lpdA (Dihydrolipoyl dehydrogenase) in Escherichia coli [P0A9P0]

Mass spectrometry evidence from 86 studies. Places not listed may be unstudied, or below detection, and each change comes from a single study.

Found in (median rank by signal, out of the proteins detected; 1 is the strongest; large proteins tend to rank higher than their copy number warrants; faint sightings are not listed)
- cultured cells (Escherichia coli with Piromyces finnis)	rank 22 of 1600 (1 study)
- cultured cells (Escherichia coli with Escherichia virus T7)	rank 42 of 2700 (1 study)
- adhered cells	rank 26 of 1000 (1 study)
- cultured cells	rank 50 of 1600 (67 studies, middle half 28 to 86)
- cultured cells (Escherichia coli with Eggerthella lenta)	rank 53 of 1300 (1 study)
- cultured cells (Escherichia coli with Escherichia phage hildybeyeler)	rank 150 of 2400 (1 study)
- biofilm	rank 200 of 2100 (2 studies, 70 to 330)
- SNU-C5 cells (Homo sapiens with Escherichia coli)	rank 2000 of 9100 (1 study)

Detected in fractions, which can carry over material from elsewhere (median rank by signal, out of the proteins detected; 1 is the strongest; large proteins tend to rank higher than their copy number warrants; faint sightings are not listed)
- cultured cells, membrane vesicles, gradient fraction 4	rank 4 of 2000 (1 study)
- cultured cells, 40S particles	rank 3 of 1000 (1 study)
- cultured cells, membrane vesicles, gradient fraction 3	rank 11 of 1600 (1 study)
- cultured cells, inclusion bodies	rank 12 of 1100 (1 study)
- cultured cells, 20S particles	rank 14 of 1100 (1 study)
- cultured cells, 50S ribosomal particles	rank 15 of 860 (1 study)
- cultured cells, soluble high molecular weight fraction	rank 30 of 1800 (1 study)
- cultured cells, 30S ribosomal particles	rank 26 of 1000 (1 study)
- cultured cells, membrane vesicles, gradient fraction 5	rank 39 of 2000 (1 study)
- culture medium (Escherichia phage lambda with Escherichia coli)	rank 50 of 1500 (1 study)
- cultured cells, cell surface	rank 44 of 700 (1 study)
- cultured cells, OOPS interphase	rank 75 of 1100 (1 study)
- cultured cells, soluble fraction	rank 110 of 2100 (1 study)
- colony biofilm, outer membrane and extracellular matrix	rank 72 of 610 (1 study)
- cultured cells, insoluble fraction	rank 120 of 1500 (4 studies, 56 to 180)
- cultured cells, Tris-soluble fraction	rank 91 of 830 (1 study)
- cultured cells, ribosomes	rank 82 of 660 (1 study)
- cultured cells, Tris/Triton X-100-soluble fraction	rank 95 of 820 (1 study)
- cultured cells, membranes	rank 150 of 1600 (2 studies, 34 to 270)
- cultured cells, Tris/SDS-soluble fraction	rank 140 of 650 (1 study)
- cultured cells, extracellular vesicles	rank 200 of 750 (1 study)
- cultured cells, protein aggregates	rank 410 of 2400 (1 study)

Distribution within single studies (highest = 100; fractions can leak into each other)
- fractions of cultured cells: membrane vesicles, gradient fraction 4 100, membrane vesicles, gradient fraction 3 48, membrane vesicles, gradient fraction 5 23, membranes 22, down to membrane vesicles, gradient fraction 6 5

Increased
- Escherichia coli cells | pta mutant vs wild type | 1.9x (n=3)
- Escherichia coli W3110 Δrha cells carrying a rhamnose-inducible expression vector, grown in LB | periplasmic hGH production (DsbA signal peptide) vs empty vector | 2.4x (n=3)
- Escherichia coli W3110 Δrha cells carrying a rhamnose-inducible expression vector, grown in LB | periplasmic hGH production (Hbp signal peptide) vs empty vector | 2x (n=3)
- Escherichia coli W3110 Δrha cells carrying a rhamnose-inducible expression vector, grown in LB | periplasmic hGH production (OmpA signal peptide) vs empty vector | 2x (n=3)
- uropathogenic Escherichia coli CFT073 cells grown in MOPS glucose minimal medium | aerobic vs anaerobic growth, wild type | 3.1x (n=3)
- Escherichia coli K-12 MG1655 cells grown in MOPS glucose minimal medium | aerobic vs anaerobic growth, wild type | 3x (n=3)
- Escherichia coli K-12 MG1655 cells grown in Gutnick minimal medium and nitrogen-starved for 24 h | hfq deletion vs wild type | 1.4x (n=3)
- engineered formatotrophic Escherichia coli K4 strains | evolved K4Me1 vs K4e parental strain | 1.8x (n=3)
- engineered formatotrophic Escherichia coli K4 strains | evolved K4Me2 vs K4e parental strain | 1.7x (n=3)
- soluble fraction of E. coli delta metC cells grown in minimal medium to stationary phase | Resc4 expression vs natural metC expression | 1.5x (n=3)
- human SNU-C5 colorectal cancer cells | EPEC-0 infection (2 h) vs uninfected | 12x (n=2)
- human SNU-C5 colorectal cancer cells | EPEC-1 infection (2 h) vs uninfected | 61x (n=2)
- human SNU-C5 colorectal cancer cells | EPEC-2 infection (2 h) vs uninfected | 48x (n=2)
- human SNU-C5 colorectal cancer cells | EPEC-1 TirAA infection (2 h) vs uninfected | 70x (n=2)

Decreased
- Escherichia coli K-12 cells growing in LB | 90 min outgrowth vs stationary phase (0 min) | 1.9x (n=2)
- 20S particles from sucrose gradients of Escherichia coli K-12 cells vs 30S ribosomal particles from sucrose gradients of Escherichia coli K-12 cells | 20S particles vs 30S particles, both in rneΔMTS strain | 2.1x (n=3)
- Escherichia coli K-12 DH5α cells grown in M9LB medium | early stationary phase vs exponential phase | 1.4x (n=3)
- OOPS interphase (protein-RNA adducts) from UV-cross-linked Escherichia coli K-12 DH5α cells grown in M9LB medium | early stationary phase vs exponential phase | 1.5x (n=3)
- Escherichia coli ATCC 25922 grown to early stationary phase in Mueller-Hinton broth | nitroxoline-resistant mutant M1 vs wild type | 1.6x (n=4)
- Escherichia coli ATCC 25922 grown to early stationary phase in Mueller-Hinton broth | nitroxoline-resistant mutant M10 vs wild type | 2x (n=4)
- Escherichia coli BW25113 cells grown anaerobically in LB with nitrate | tusA deletion vs wild type | 1.6x (n=3)
- Escherichia coli cells grown in M9 minimal medium | strain LY177 vs strain BW25113, both in glucose | 1.7x (n=3)

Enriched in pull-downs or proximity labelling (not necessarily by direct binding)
- photoaffinity probe streptavidin pull-downs from Escherichia coli K-12 lysate | phosphohistidine analog probe pull-down vs methyl control probe pull-down | 2.9x (n=3)

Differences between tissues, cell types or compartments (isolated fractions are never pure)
- Escherichia coli K-12 MG1655 cells grown in LB to early stationary phase | Tris/Triton X-100-soluble fraction vs Tris-soluble fraction | 2.3x higher (n=3)
- Escherichia coli cultured cells | outer membrane vesicles vs parent whole bacteria | 8.1x lower (n=3)